# Large ribosomal subunit protein uL18 C-terminal eukaryotes domain-containing protein (VIT_05s0094g00870), Vitis vinifera [F6HAX5]

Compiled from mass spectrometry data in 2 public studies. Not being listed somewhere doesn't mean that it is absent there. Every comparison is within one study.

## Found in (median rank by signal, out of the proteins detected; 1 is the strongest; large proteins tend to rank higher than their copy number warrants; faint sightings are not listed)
- leaf petiole; no. 250 of 3900 (1 study)
- leaf petiole (Vitis vinifera with Grapevine red blotch virus); no. 270 of 4000 (1 study)
- young leaf (Vitis vinifera with Grapevine red blotch virus); no. 390 of 2400 (1 study)
- young leaf; no. 430 of 2400 (1 study)
- leaf (Vitis vinifera with Grapevine red blotch virus); no. 580 of 3000 (1 study)
- berry skin (Vitis vinifera with Vitis berlandieri with Vitis riparia); no. 410 of 1000 (1 study)
- berry skin; no. 420 of 1000 (1 study)
- leaf; no. 750 of 2900 (1 study)